## Xaf1 (XIAP associated factor 1) in Rattus norvegicus

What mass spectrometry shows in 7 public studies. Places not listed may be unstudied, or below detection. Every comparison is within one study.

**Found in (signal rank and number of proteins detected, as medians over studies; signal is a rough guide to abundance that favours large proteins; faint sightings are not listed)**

liver  rank 2800 of 4100 (1 study)
cultured neuronal cells  rank 3900 of 6300 (1 study)
neurointermediate lobe of pituitary  rank 4500 of 7400 (2 studies, 4300 to 4600)

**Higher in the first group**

NHE6 knockout vs wild type — hippocampus of young (1.5-month-old) male rats — 1.5-fold (n=7)
NHE6 knockout vs wild type — hippocampus of 8.5-month-old male rats — 2.4-fold (n=7)
Tbx18 transduction vs GFP transduction — neonatal rat ventricular myocytes in culture — 2.8-fold (n=5)

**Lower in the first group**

morphine (10 mg/kg daily, 10 days) vs saline control — liver microsomal fraction of adult male Wistar rats — 2.2-fold (n=3)